Danio rerio ubb (Ubiquitin B)

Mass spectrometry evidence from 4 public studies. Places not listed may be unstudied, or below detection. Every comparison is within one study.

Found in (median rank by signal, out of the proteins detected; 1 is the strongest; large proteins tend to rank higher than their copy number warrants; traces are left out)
- eye	#110 of 2700 (1 study)
- telencephalon	#63 of 130 (1 study)
- heart ventricle	#130 of 440 (1 study)
- heart atrium	#390 of 830 (1 study)

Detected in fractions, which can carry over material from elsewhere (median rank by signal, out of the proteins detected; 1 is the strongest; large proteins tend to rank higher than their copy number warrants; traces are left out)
- heart ventricle, decellularized extracellular matrix	#81 of 360 (1 study)
- heart ventricle, half-decellularized extracellular matrix	#87 of 370 (1 study)

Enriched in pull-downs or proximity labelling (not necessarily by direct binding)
- fully decellularized vs native whole ventricles, in ventricles of adult zebrafish hearts: 1.9x (n=3)
- half-decellularized vs native whole ventricles, in ventricles of adult zebrafish hearts: 1.9x (n=3)